Title: Bos taurus ARPIN Arpin [Q17QU3]

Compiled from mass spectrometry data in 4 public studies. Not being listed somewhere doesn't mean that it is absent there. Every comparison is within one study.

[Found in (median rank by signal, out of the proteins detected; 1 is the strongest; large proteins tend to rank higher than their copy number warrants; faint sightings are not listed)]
testis	#2400 of 4400 (1 study)
myoblasts	#2700 of 4800 (1 study)
kidney	#2900 of 5200 (1 study)
arcuate nucleus	#2800 of 4300 (1 study)